Mus musculus Nlrp14 NACHT, LRR and PYD domains-containing protein 14

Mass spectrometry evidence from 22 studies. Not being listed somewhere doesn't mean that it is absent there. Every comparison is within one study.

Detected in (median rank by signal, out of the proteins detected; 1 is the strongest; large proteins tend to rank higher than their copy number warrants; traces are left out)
• germinal vesicle oocytes; rank 4 of 3800 (2 studies, 4 to 5)
• metaphase II oocytes; rank 3 of 1600 (1 study)
• 8-cell embryo; rank 4 of 1900 (4 studies, 3 to 7)
• 2-cell embryo; rank 4 of 1800 (2 studies, 3 to 4)
• 4-cell embryo; rank 4 of 1700 (4 studies, 3 to 9)
• MII oocytes; rank 6 of 3800 (4 studies, 4 to 9)
• 1-cell embryo; rank 5 of 2000 (2 studies, 3 to 7)
• late 2-cell embryo; rank 10 of 5200 (2 studies, 6 to 13)
• late 1-cell embryo; rank 12 of 5200 (2 studies, 7 to 16)
• morula; rank 8 of 2400 (4 studies, 4 to 24)
• full-grown oocytes; rank 11 of 3200 (2 studies, 8 to 14)
• blastocyst; rank 12 of 3100 (4 studies, 5 to 36)
• oocytes; rank 14 of 2000 (9 studies, middle half 10 to 21)
• mini-oocytes; rank 25 of 6000 (1 study)
• oocytes and preimplantation embryos; rank 53 of 2600 (1 study)
• ovary; rank 1000 of 6900 (2 studies, 760 to 1300)

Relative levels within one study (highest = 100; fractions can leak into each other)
• 8-cell embryo 100, metaphase II oocytes 100, germinal vesicle oocytes 97, 4-cell embryo 94, down to blastocyst 38
• 8-cell embryo 100, MII oocytes 92, late 2-cell embryo 87, 4-cell embryo 84, down to blastocyst 37

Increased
• postnatal day 5 vs day 2 [oocytes isolated from mouse ovaries]: 25-fold (n=6)
• postnatal day 10 vs day 5 [oocytes isolated from mouse ovaries]: 2-fold (n=6)
• postnatal day 15 vs day 10 [oocytes isolated from mouse ovaries]: 2-fold (n=6)

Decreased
• blastocyst vs full-grown oocyte [blastocysts from C57BL/6J female x PWK/PhJ male mice, cultured in vitro from 8-cell embryos vs full-grown oocytes of C57BL/6J female mice]: 8.6-fold (n=2)
• CYLD-deficient vs wild-type, day 3 of reprogramming [mouse embryonic fibroblasts and early iPSC colonies during reprogramming with Yamanaka factors]: 2.3-fold (n=3)
• 4F mini-oocytes (day 21) vs in vivo fully grown oocytes [oocyte-like cells (mini-oocytes) induced in culture from mouse embryonic stem cells vs fully grown oocytes collected from ovaries of mice]: 4.1-fold (n=3)
• 8F mini-oocytes (day 21) vs in vivo fully grown oocytes [oocyte-like cells (mini-oocytes) induced in culture from mouse embryonic stem cells vs fully grown oocytes collected from ovaries of mice]: 3.1-fold (n=3)
• Padi6 homozygous knockout vs Padi6 heterozygous [germinal vesicle oocytes of Padi6 mutant mice]: 1.5-fold (n=3)